Title: Staphylococcus aureus vga, ABC transporter, ATP-binding protein

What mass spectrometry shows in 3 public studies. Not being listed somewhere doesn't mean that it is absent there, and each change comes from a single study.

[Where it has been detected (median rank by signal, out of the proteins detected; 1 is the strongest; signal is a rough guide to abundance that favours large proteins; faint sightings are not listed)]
cultured cells | no. 1000 of 1900 (3 studies, 1000 to 1300)

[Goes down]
Staphylococcus aureus USA300 Lac (JE2) cells | 6 µM L15 (5 h) vs DMSO | 3.4× (n=4)
cells of Staphylococcus aureus USA300 LAC grown in TSB | 16 h vs 3 h of growth | 2.3× (n=4)